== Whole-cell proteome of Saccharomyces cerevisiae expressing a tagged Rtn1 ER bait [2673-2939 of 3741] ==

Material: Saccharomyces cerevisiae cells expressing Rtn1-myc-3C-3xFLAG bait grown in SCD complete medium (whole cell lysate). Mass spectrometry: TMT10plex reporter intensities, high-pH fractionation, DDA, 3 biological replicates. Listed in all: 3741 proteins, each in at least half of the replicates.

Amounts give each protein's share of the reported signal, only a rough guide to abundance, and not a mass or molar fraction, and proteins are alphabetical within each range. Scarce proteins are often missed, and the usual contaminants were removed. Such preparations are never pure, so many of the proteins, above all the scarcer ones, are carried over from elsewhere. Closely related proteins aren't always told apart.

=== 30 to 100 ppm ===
ACF2 (Glucan endo-1,3-beta-D-glucosidase 2) [Q12168]  annotated in: cytoplasm
ADF1 (Antisense of depressing factor protein 1) [Q2V2Q1]  annotated in: nucleus
AIM14 (Probable metalloreductase AIM14) [P53109]  annotated in: membrane
AIM18 (Altered inheritance of mitochondria protein 18, mitochondrial) [P38884]  annotated in: mitochondrion
AIM39 (Altered inheritance of mitochondria protein 39, mitochondrial) [Q08223]  annotated in: mitochondrion
AIM44 (Altered inheritance of mitochondria protein 44) [Q99299]  annotated in: bud neck
ALG6 (Dolichyl pyrophosphate Man9GlcNAc2 alpha-1,3-glucosyltransferase) [Q12001]  annotated in: endoplasmic reticulum
AME1 (Inner kinetochore subunit AME1) [P38313]  annotated in: nucleus and chromosome
ANR2 (Uncharacterized protein ANR2) [P36090]  annotated in: lipid droplet
APE4 (Aspartyl aminopeptidase 4) [P38821]  annotated in: cytoplasm and vacuole
ARG2 (Amino-acid acetyltransferase, mitochondrial) [P40360]  annotated in: mitochondrion
ARK1 (Actin-regulating kinase 1) [P53974]  annotated in: cytoplasm and cytoskeleton
ART5 (Arrestin-related trafficking adapter 5) [P53244]
ATE1 (Arginyl-tRNA--protein transferase 1) [P16639]  annotated in: cytoplasm
ATG13 (Autophagy-related protein 13) [Q06628]  annotated in: cytoplasm and preautophagosomal structure
ATG19 (Autophagy-related protein 19) [P35193]  annotated in: preautophagosomal structure membrane
BAR1 (Barrierpepsin) [P12630]  annotated in: secreted
BBP1 (Spindle pole component BBP1) [Q12365]  annotated in: cytoplasm and cytoskeleton
BDF2 (Bromodomain-containing factor 2) [Q07442]  annotated in: cytoplasm and nucleus
BEM4 (GTPase-GDP dissociation stimulator BEM4) [P39011]  annotated in: nucleus and cytoplasm
BNA7 (Kynurenine formamidase) [Q04066]
BNR1 (BNI1-related protein 1) [P40450]
BOL1 (BolA-like protein 1) [Q3E793]  annotated in: mitochondrion
BRL1 (Nucleus export protein BRL1) [P38770]  annotated in: nucleus
BUD13 (Pre-mRNA-splicing factor CWC26) [P46947]  annotated in: cytoplasm and nucleus
BUD7 (Bud site selection protein 7) [Q08754]  annotated in: Golgi
CAF20 (Cap-associated protein CAF20) [P12962]  annotated in: cytoplasm
CAF4 (CCR4-associated factor 4) [P36130]  annotated in: mitochondrion
CAK1 (Serine/threonine-protein kinase CAK1) [P43568]
CBF2 (Centromere DNA-binding protein complex CBF3 subunit A) [P32504]  annotated in: nucleus and chromosome
CBP4 (Assembly factor CBP4) [P37267]  annotated in: mitochondrion
CCW14 (Covalently-linked cell wall protein 14) [O13547]  annotated in: secreted and cell wall
CNE1 (Calnexin homolog) [P27825]  annotated in: endoplasmic reticulum
COA1 (Cytochrome c oxidase assembly factor 1) [P40452]  annotated in: mitochondrion
COB (Cytochrome b) [P00163]  annotated in: mitochondrion
COQ2 (4-hydroxybenzoate polyprenyltransferase, mitochondrial) [P32378]  annotated in: mitochondrion
COQ3 (Ubiquinone biosynthesis O-methyltransferase, mitochondrial) [P27680]  annotated in: mitochondrion
COX11 (Cytochrome c oxidase assembly protein COX11, mitochondrial) [P19516]  annotated in: mitochondrion
COX14 (Cytochrome c oxidase assembly protein COX14) [P39103]  annotated in: mitochondrion
CSG2 (Mannosyl phosphorylinositol ceramide synthase regulatory protein CSG2) [P35206]  annotated in: endoplasmic reticulum
CSM1 (Monopolin complex subunit CSM1) [P25651]  annotated in: nucleus and nucleolus
CUS1 (Cold sensitive U2 snRNA suppressor 1) [Q02554]  annotated in: nucleus
CWC15 (Pre-mRNA-splicing factor CWC15) [Q03772]  annotated in: nucleus
CYC3 (Holocytochrome-c synthase) [P06182]  annotated in: mitochondrion
CYT2 (Holocytochrome-c1 synthase) [Q00873]  annotated in: mitochondrion
DAD3 (DASH complex subunit DAD3) [P69850]  annotated in: nucleus and cytoplasm
DAP1 (Damage response protein 1) [Q12091]
DBF20 (Serine/threonine-protein kinase DBF20) [P32328]
DCD1 (Deoxycytidylate deaminase) [P06773]
DEP1 (Transcriptional regulatory protein DEP1) [P31385]  annotated in: cytoplasm and nucleus
DGR2 (2-deoxy-glucose resistant protein 2) [P32330]
DOS2 (Protein DOS2) [P54858]
ECM25 (Protein ECM25) [P32525]  annotated in: cytoplasm
ECM4 (Glutathione S-transferase omega-like 2) [P36156]  annotated in: cytoplasm
ELO1 (Fatty acid elongase 1) [P39540]  annotated in: endoplasmic reticulum
EMA19 (Efficient mitochondria targeting-associated protein 19) [Q12155]  annotated in: endoplasmic reticulum
EMC10 (Endoplasmic reticulum membrane protein complex subunit 10) [Q12025]  annotated in: endoplasmic reticulum
EMC4 (ER membrane protein complex subunit 4) [P53073]  annotated in: endoplasmic reticulum
ENT4 (Epsin-4) [Q07872]
ENV9 (Probable oxidoreductase ENV9) [Q08651]  annotated in: lipid droplet and membrane
ERD2 (ER lumen protein-retaining receptor) [P18414]  annotated in: endoplasmic reticulum
ERG25 (C-4 methylsterol oxidase ERG25) [P53045]  annotated in: endoplasmic reticulum
ERP1 (Protein ERP1) [Q05359]  annotated in: endoplasmic reticulum
ERP2 (Protein ERP2) [P39704]  annotated in: endoplasmic reticulum
ETP1 (RING finger protein ETP1) [P38748]  annotated in: cytoplasm
EXG2 (Glucan 1,3-beta-glucosidase 2) [P52911]  annotated in: cell membrane
FAD1 (Flavin adenine dinucleotide synthase) [P38913]  annotated in: cytoplasm
FAR10 (Factor arrest protein 10) [Q06001]  annotated in: membrane
FDC1 (Ferulic acid decarboxylase 1) [Q03034]  annotated in: cytoplasm
FLC1 (Flavin carrier protein 1) [Q08967]  annotated in: endoplasmic reticulum
FMP40 (Protein adenylyltransferase SelO, mitochondrial) [Q08968]  annotated in: mitochondrion
FRE1 (Ferric/cupric reductase transmembrane component 1) [P32791]  annotated in: cell membrane
FUN26 (Nucleoside transporter FUN26) [P31381]  annotated in: membrane
FYV4 (Small ribosomal subunit protein mS41) [P38783]  annotated in: mitochondrion
GET1 (Golgi to ER traffic protein 1) [P53192]  annotated in: endoplasmic reticulum and Golgi
GIC2 (GTPase-interacting component 2) [Q06648]  annotated in: bud neck and bud tip
GIS4 (Protein GIS4) [Q04233]  annotated in: cytoplasm
GPB2 (Guanine nucleotide-binding protein subunit beta 2) [P39717]  annotated in: cytoplasm and mitochondrion
GPI13 (GPI ethanolamine phosphate transferase 3) [Q07830]  annotated in: endoplasmic reticulum
GRS2 (Glycine--tRNA ligase 2) [Q06817]  annotated in: cytoplasm
GRX4 (Monothiol glutaredoxin-4) [P32642]
HAA1 (Transcriptional activator HAA1) [Q12753]  annotated in: nucleus
HEM4 (Uroporphyrinogen-III synthase) [P06174]
HIS2 (Histidinol-phosphatase) [P38635]
HNT2 (Bis(5'-adenosyl)-triphosphatase) [P49775]  annotated in: cytoplasm and nucleus
HOC1 (Putative glycosyltransferase HOC1) [P47124]  annotated in: Golgi
HRQ1 (ATP-dependent helicase HRQ1) [Q05549]  annotated in: nucleus
HSL7 (Protein arginine N-methyltransferase HSL7) [P38274]  annotated in: bud neck
IMO32 (Probable alcohol acetyltransferase) [P53219]  annotated in: mitochondrion
INM2 (Inositol monophosphatase 2) [Q05533]
IOC4 (ISWI one complex protein 4) [Q04213]  annotated in: nucleus
IPT1 (Inositolphosphotransferase 1) [P38954]  annotated in: Golgi
IQG1 (Ras GTPase-activating-like protein IQG1) [Q12280]  annotated in: bud neck
ISA1 (Iron-sulfur assembly protein 1) [Q07821]  annotated in: mitochondrion
ISN1 (IMP-specific 5'-nucleotidase 1) [Q99312]
JAC1 (J-type co-chaperone JAC1, mitochondrial) [P53193]  annotated in: mitochondrion
JEM1 (DnaJ-like chaperone JEM1) [P40358]  annotated in: endoplasmic reticulum and nucleus
JSN1 (Protein JSN1) [P47135]
KKQ8 (Probable serine/threonine-protein kinase KKQ8) [P36004]  annotated in: cytoplasm
LAG2 (Cullin-associated NEDD8-dissociated protein 1 homolog) [Q92325]
LEM3 (Phospholipid-transporting ATPase accessory subunit LEM3) [P42838]  annotated in: cell membrane
LIP1 (Ceramide synthase subunit LIP1) [Q03579]  annotated in: endoplasmic reticulum
LMO1 (ELMO family protein LMO1) [Q07799]  annotated in: cytoplasm and mitochondrion
LRS4 (Monopolin complex subunit LRS4) [Q04087]  annotated in: nucleus and nucleolus
LSM2 (LSM complex subunit LSM2) [P38203]  annotated in: nucleus and nucleolus
MAF1 (Repressor of RNA polymerase III transcription MAF1) [P41910]  annotated in: cytoplasm and nucleus
MCD1 (Sister chromatid cohesion protein 1) [Q12158]  annotated in: nucleus and chromosome
MCT1 (Malonyl CoA-acyl carrier protein transacylase, mitochondrial) [Q12283]  annotated in: mitochondrion
MEC1 (Serine/threonine-protein kinase MEC1) [P38111]  annotated in: nucleus
MEH1 (Protein MEH1) [Q02205]  annotated in: vacuole
MIC12 (MICOS complex subunit MIC12) [P38341]  annotated in: mitochondrion
MMS2 (Ubiquitin-conjugating enzyme variant MMS2) [P53152]
MNR2 (Manganese resistance protein MNR2) [P35724]  annotated in: membrane
MNT3 (Alpha-1,3-mannosyltransferase MNT3) [P40549]  annotated in: Golgi
MOB1 (DBF2 kinase activator protein MOB1) [P40484]  annotated in: cytoplasm and nucleus
MPH1 (ATP-dependent DNA helicase MPH1) [P40562]  annotated in: nucleus
MPS2 (Monopolar spindle protein 2) [P53159]  annotated in: nucleus and cytoplasm
MPT5 (Suppressor protein MPT5) [P39016]  annotated in: cytoplasm
MRL1 (Mannose 6-phosphate receptor-like protein 1) [Q06815]  annotated in: Golgi and endosome membrane
MRP13 (Small ribosomal subunit protein mS27) [P12686]  annotated in: mitochondrion
MRPL25 (Large ribosomal subunit protein mL59) [P23369]  annotated in: mitochondrion
MRPL40 (Large ribosomal subunit protein uL24m) [P36534]  annotated in: mitochondrion
MRPL50 (Large ribosomal subunit protein bL9m) [P53724]  annotated in: mitochondrion
MRPL6 (Large ribosomal subunit protein uL6m) [P32904]  annotated in: mitochondrion
MRPL9 (Large ribosomal subunit protein uL3m) [P31334]  annotated in: mitochondrion
MSB3 (GTPase-activating protein GYP3) [P48566]  annotated in: cytoplasm and bud
MSI1 (Histone-binding protein MSI1) [P13712]  annotated in: cytoplasm and nucleus
MSP1 (Outer mitochondrial transmembrane helix translocase) [P28737]  annotated in: mitochondrion and peroxisome
MSS4 (Phosphatidylinositol 4-phosphate 5-kinase MSS4) [P38994]  annotated in: cell membrane
MST28 (Multicopy suppressor of SEC21 protein 28) [P39552]  annotated in: endoplasmic reticulum and Golgi
MSY1 (Tyrosine--tRNA ligase, mitochondrial) [P48527]  annotated in: mitochondrion
MTR2 (mRNA transport regulator MTR2) [P34232]  annotated in: nucleus
MTW1 (Kinetochore-associated protein MTW1) [P39731]  annotated in: chromosome and centromere
MUD2 (Splicing factor MUD2) [P36084]
MZM1 (Mitochondrial zinc maintenance protein 1, mitochondrial) [Q03429]  annotated in: mitochondrion
NAF1 (H/ACA ribonucleoprotein complex non-core subunit NAF1) [P53919]  annotated in: nucleus
NAR1 (Cytosolic Fe-S cluster assembly factor NAR1) [P23503]  annotated in: cytoplasm and nucleus
NQM1 (Transaldolase NQM1) [P53228]
NYV1 (Vacuolar v-SNARE NYV1) [Q12255]  annotated in: vacuole
OGG1 (N-glycosylase/DNA lyase) [P53397]  annotated in: nucleus
OST3 (Dolichyl-diphosphooligosaccharide--protein glycosyltransferase subunit 3) [P48439]  annotated in: endoplasmic reticulum
PAN2 (PAN2-PAN3 deadenylation complex catalytic subunit PAN2) [P53010]  annotated in: cytoplasm
PBN1 (Protein PBN1) [P25580]  annotated in: endoplasmic reticulum
PDH1 (Probable 2-methylcitrate dehydratase) [Q12428]
PEX13 (Peroxisomal membrane protein PEX13) [P80667]  annotated in: peroxisome
PEX25 (Peroxisomal membrane protein PEX25) [Q02969]  annotated in: peroxisome
PGA1 (GPI mannosyltransferase 2 subunit PGA1) [P53896]  annotated in: endoplasmic reticulum
PGA2 (Processing of GAS1 and ALP protein 2) [P53903]  annotated in: endoplasmic reticulum and nucleus
PGC1 (Phosphatidylglycerol phospholipase C) [Q08959]  annotated in: mitochondrion and lipid droplet
PIC2 (Mitochondrial phosphate carrier protein 2) [P40035]  annotated in: mitochondrion
PLB2 (Lysophospholipase 2) [Q03674]  annotated in: secreted and cell wall
PMT6 (Dolichyl-phosphate-mannose--protein mannosyltransferase 6) [P42934]  annotated in: endoplasmic reticulum
PMT7 (Probable dolichyl-phosphate-mannose--protein mannosyltransferase 7) [Q06644]  annotated in: endoplasmic reticulum
PNS1 (Protein PNS1) [Q12412]  annotated in: cell membrane
PRX1 (Peroxiredoxin PRX1, mitochondrial) [P34227]  annotated in: mitochondrion
PST1 (Cell wall mannoprotein PST1) [Q12355]  annotated in: cell membrane and secreted
PSY4 (Serine/threonine-protein phosphatase 4 regulatory subunit 2) [P38193]  annotated in: nucleus
PUF2 (mRNA-binding protein PUF2) [Q12221]  annotated in: cytoplasm
QCR6 (Cytochrome b-c1 complex subunit 6, mitochondrial) [P00127]  annotated in: mitochondrion
QCR8 (Cytochrome b-c1 complex subunit 8, mitochondrial) [P08525]  annotated in: mitochondrion
QDR3 (Quinidine resistance protein 3) [P38227]  annotated in: cell membrane
RDS3 (Pre-mRNA-splicing factor RDS3) [Q06835]  annotated in: nucleus
REP2 (Partitioning protein REP2) [P03872]  annotated in: nucleus
RGA1 (Rho-type GTPase-activating protein 1) [P39083]
RGD3 (Rho-GTPase-activating protein RGD3) [P38870]  annotated in: cytoplasmic vesicle membrane and cell membrane
RGP1 (Guanine nucleotide exchange factor subunit RGP1) [P16664]  annotated in: Golgi
RHO4 (GTP-binding protein RHO4) [Q00246]  annotated in: cell membrane
RIM2 (Mitochondrial pyrimidine nucleotide transporter RIM2) [P38127]  annotated in: mitochondrion
RME1 (Zinc finger protein RME1) [P32338]  annotated in: nucleus
RNH1 (Ribonuclease H) [Q04740]
RPB7 (DNA-directed RNA polymerase II subunit RPB7) [P34087]  annotated in: nucleus and cytoplasm
RPC31 (DNA-directed RNA polymerase III subunit RPC7) [P17890]  annotated in: nucleus
RRD2 (Serine/threonine-protein phosphatase 2A activator 2) [Q12461]  annotated in: cytoplasm
RRM3 (ATP-dependent DNA helicase RRM3) [P38766]  annotated in: nucleus and chromosome
RRP46 (Exosome complex component RRP46) [P53256]  annotated in: cytoplasm and nucleus
RRS1 (Regulator of ribosome biosynthesis) [Q08746]  annotated in: nucleus
RSM24 (Small ribosomal subunit protein mS35) [Q03976]  annotated in: mitochondrion
RSM27 (Small ribosomal subunit protein mS33) [P53305]  annotated in: mitochondrion
RTS2 (Zinc finger protein RTS2) [P40962]  annotated in: nucleus
SAC3 (Nuclear mRNA export protein SAC3) [P46674]  annotated in: nucleus
SAM35 (Sorting assembly machinery 35 kDa subunit) [P14693]  annotated in: mitochondrion
SCM3 (Protein SCM3) [Q12334]  annotated in: nucleus
SCW11 (Probable family 17 glucosidase SCW11) [P53189]  annotated in: secreted and cell wall
SEC20 (Protein transport protein SEC20) [P28791]  annotated in: endoplasmic reticulum
SFL1 (Flocculation suppression protein) [P20134]  annotated in: nucleus
SIP1 (SNF1 protein kinase subunit beta-1) [P32578]  annotated in: cytoplasm and vacuole
SLM2 (Phosphatidylinositol 4,5-bisphosphate-binding protein SLM2) [P53955]  annotated in: cell membrane
SLM4 (Protein SLM4) [P38247]  annotated in: vacuole
SMD2 (Small nuclear ribonucleoprotein Sm D2) [Q06217]  annotated in: nucleus and cytoplasm
SNF6 (Transcription regulatory protein SNF6) [P18888]  annotated in: nucleus
SNX41 (Sorting nexin-41) [Q04053]  annotated in: prevacuolar compartment and endosome
SOG2 (Leucine-rich repeat-containing protein SOG2) [Q08817]  annotated in: cytoplasm
SPC105 (Outer kinetochore KNL1 complex subunit SPC105) [P53148]  annotated in: nucleus and chromosome
SPC3 (Signal peptidase complex subunit 3) [Q12133]  annotated in: endoplasmic reticulum
SPC97 (Spindle pole body component SPC97) [P38863]  annotated in: nucleus and cytoplasm
SPE4 (Spermine synthase SPE4) [Q12455]
SRF1 (Regulator of phospholipase D SRF1) [Q12516]  annotated in: membrane
SRP102 (Signal recognition particle receptor subunit beta) [P36057]  annotated in: endoplasmic reticulum
SRY1 (L-threo-3-hydroxyaspartate ammonia-lyase) [P36007]
SSL2 (General transcription and DNA repair factor IIH helicase/translocase subunit XPB/SSL2) [Q00578]  annotated in: nucleus
SSN3 (Meiotic mRNA stability protein kinase SSN3) [P39073]  annotated in: nucleus
STE2 (Pheromone alpha factor receptor) [D6VTK4]  annotated in: cell membrane
STE5 (Protein STE5) [P32917]  annotated in: cytoplasm
STE50 (Protein STE50) [P25344]
STP1 (Transcription factor STP1) [Q00947]  annotated in: cell membrane and nucleus
STP22 (Suppressor protein STP22 of temperature-sensitive alpha-factor receptor and arginine permease) [P25604]  annotated in: cytoplasm and endosome
STR2 (Cystathionine gamma-synthase) [P47164]  annotated in: cytoplasm and nucleus
SWC5 (SWR1-complex protein 5) [P38326]  annotated in: nucleus
SWD3 (COMPASS component SWD3) [P38123]  annotated in: nucleus and chromosome
SYT1 (Arf guanine nucleotide exchange factor SYT1) [Q06836]  annotated in: cytoplasm
TAF9 (SAGA complex/transcription factor TFIID complex subunit TAF9) [Q05027]  annotated in: nucleus
TDA2 (Topoisomerase I damage affected protein 2) [P40045]  annotated in: cytoplasm and cell projection
TEL2 (Telomere length regulation protein TEL2) [P53038]  annotated in: nucleus and chromosome
TFB1 (General transcription and DNA repair factor IIH subunit TFB1) [P32776]  annotated in: nucleus
TFC8 (Transcription factor tau 60 kDa subunit) [Q12308]  annotated in: nucleus
TGL5 (Triacylglycerol lipase 5) [Q12043]  annotated in: lipid droplet
THI20 (Hydroxymethylpyrimidine/phosphomethylpyrimidine kinase THI20) [Q08224]
TIM18 (Mitochondrial import inner membrane translocase subunit TIM18) [Q08749]  annotated in: mitochondrion
TIP41 (Type 2A phosphatase activator TIP41) [Q12199]  annotated in: cytoplasm and nucleus
TLG1 (t-SNARE affecting a late Golgi compartment protein 1) [Q03322]  annotated in: Golgi and early endosome membrane
TOH1 (Probable circularly permuted 1,3-beta-glucanase YJL171C) [P46992]  annotated in: cell membrane
TPK2 (cAMP-dependent protein kinase type 2) [P06245]
TRE1 (Uncharacterized protein TRE1) [Q08919]  annotated in: cell membrane
TRE2 (Putative zinc metalloprotease TRE2) [Q08693]  annotated in: membrane
TRK1 (High-affinity potassium transport protein) [P12685]  annotated in: membrane
TRM11 (tRNA (guanine(10)-N(2))-methyltransferase) [Q12463]  annotated in: cytoplasm
TRS23 (Trafficking protein particle complex subunit 23) [Q03784]  annotated in: Golgi and endoplasmic reticulum
UGO1 (Mitochondrial fusion and transport protein UGO1) [Q03327]  annotated in: mitochondrion
UIP4 (ULP1-interacting protein 4) [Q08926]  annotated in: endoplasmic reticulum and mitochondrion
URC2 (Uracil catabolism protein 2) [Q04411]  annotated in: cytoplasm and nucleus
VID22 (Vacuolar import and degradation protein 22) [Q05934]  annotated in: cell membrane and nucleus
VIR1 (Protein virilizer) [P53185]  annotated in: cytoplasm and nucleus
VNX1 (Low affinity vacuolar monovalent cation/H(+) antiporter) [P42839]  annotated in: vacuole
VPS34 (Phosphatidylinositol 3-kinase VPS34) [P22543]  annotated in: Golgi and endosome membrane
VPS41 (Vacuolar protein sorting-associated protein 41) [P38959]  annotated in: vacuole
VPS62 (Vacuolar protein sorting-associated protein 62) [P53285]  annotated in: membrane
VTH1 (VPS10 homolog 1) [P40438]  annotated in: Golgi and endosome membrane
WWM1 (WW domain-containing protein WWM1) [P43582]  annotated in: cytoplasm and nucleus
XDJ1 (DnaJ protein homolog XDJ1) [P39102]  annotated in: mitochondrion
YBR071W (Uncharacterized protein YBR071W) [P38243]
YBR096W (Probable thioesterase YBR096W) [P38256]
YBR238C (RNA-binding protein RMD9-like, mitochondrial) [P38330]  annotated in: mitochondrion
YBR287W (Uncharacterized transporter YBR287W) [P38355]  annotated in: membrane
YCS4 (Condensin complex subunit 1) [Q06156]  annotated in: nucleus and chromosome
YDL144C (Uncharacterized protein YDL144C) [Q07589]  annotated in: cytoplasm and nucleus
YER034W (Uncharacterized protein YER034W) [P40022]
YFH7 (ATP-dependent kinase YFH7) [P43591]
YGR250C (Uncharacterized RNA-binding protein YGR250C) [P53316]
YGR283C (Putative methyltransferase YGR283C) [P53336]  annotated in: nucleus and nucleolus
YIM1 (Protein YIM1) [P28625]  annotated in: lipid droplet and mitochondrion
YJL049W (Uncharacterized protein YJL049W) [P47048]
YKL023W (Uncharacterized protein YKL023W) [P36103]  annotated in: cytoplasm
YKL063C (Uncharacterized protein YKL063C) [P35725]
YKL091C (CRAL-TRIO domain-containing protein YKL091C) [P33324]
YLR001C (FAS1 domain-containing protein YLR001C) [Q07895]  annotated in: vacuole
YLR126C (Putative glutamine amidotransferase YLR126C) [Q12288]  annotated in: cytoplasm
YLR361C-A (Uncharacterized protein YLR361C-A) [Q3E795]
YMR130W (Uncharacterized protein YMR130W) [Q04223]
YMR265C (Uncharacterized protein YMR265C) [Q03508]
YNR034W-A (Uncharacterized protein YNR034W-A) [Q3E841]  annotated in: cytoplasm
YOR020W-A (Uncharacterized protein YOR020W-A) [Q3E824]  annotated in: mitochondrion
YOR111W (dTTP/UTP pyrophosphatase) [Q99210]  annotated in: cytoplasm
YOR296W (Uncharacterized protein YOR296W) [Q08748]  annotated in: cytoplasm
YPR022C (Zinc finger protein YPR022C) [Q12139]  annotated in: cytoplasm and nucleus
YPR114W (Uncharacterized TLC domain-containing protein YPR114W) [Q06107]  annotated in: endoplasmic reticulum
YSY6 (Protein YSY6) [P38374]  annotated in: membrane and endoplasmic reticulum
ZPS1 (Protein ZPS1) [Q12512]